## Lipid changes in the mouse infarct border zone 3 hours after myocardial ischemia/reperfusion

Border-zone myocardium, the tissue bordering the infarct, was dissected from mouse left ventricle 3 hours after temporary coronary artery ligation and reperfusion. It is compared with left ventricle from sham-operated mice sampled 24 hours after surgery. Lipids were quantified by targeted LC-MS/MS.

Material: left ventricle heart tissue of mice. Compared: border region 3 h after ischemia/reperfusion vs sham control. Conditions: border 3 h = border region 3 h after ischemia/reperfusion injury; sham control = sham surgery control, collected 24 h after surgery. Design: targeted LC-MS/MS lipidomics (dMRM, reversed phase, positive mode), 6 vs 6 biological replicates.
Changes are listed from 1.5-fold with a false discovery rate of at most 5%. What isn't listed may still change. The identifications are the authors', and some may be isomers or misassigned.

Of 230 compounds tested, 37 were higher and 5 lower in “border 3 h” than in “sham control”.

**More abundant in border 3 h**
- TG 50:3: 10×
- TG 50:4: 8.8×
- TG 48:1: 8.7×
- DG 16:1_18:1: 8.6×
- TG 48:3: 8.3×
- TG 52:1: 7.1×
- TG 52:2: 6.3×
- TG 50:2: 6.2×
- TG 51:1: 6.2×
- TG 50:1: 5.9×
- TG 48:0: 5.7×
- TG 51:2: 5.3×
- TG 53:2: 4.9×
- DG 16:0_18:1: 4.9×
- DG 18:1_18:1: 4.8×
- TG 52:4: 4.3×
- PI 32:1: 4.2×
- TG 54:2: 3.9×
- DG 18:1_18:2: 3.7×
- TG 52:3: 3.7×
- TG 54:3: 3.6×
- DG 16:0_18:2: 3.4×
- TG 54:4: 2.7×
- TG 54:6: 2.7×
- TG 54:1: 2.6×
- TG 54:5: 2.3×
- PS 34:2: 2.3×
- DG 18:0_18:1: 2.1×
- PS 38:6: 2.1×
- DG 18:2_18:2: 2×
- DG 18:1_18:3: 1.9×
- LPC 16:1: 1.8×
- DG 16:0_20:4: 1.8×
- PI 36:3: 1.8×
- DG 18:0_18:2: 1.8×
- LPC O-18:1: 1.6×
- Cer 18:0;O2/24:1: 1.5×

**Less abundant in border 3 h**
- CE 22:5: 3.1×
- CE 20:4: 3.1×
- CE 22:6: 3×
- CE 20:5: 2.3×
- PI 38:4: 1.6×

Triglycerides and diacylglycerols rise, while cholesteryl esters with arachidonic, eicosapentaenoic and docosa-polyunsaturated chains fall. Remote myocardium from the same animals shows a similar shift at 3 hours. The pattern is therefore not specific to the border zone and may partly be a systemic early post-operative effect.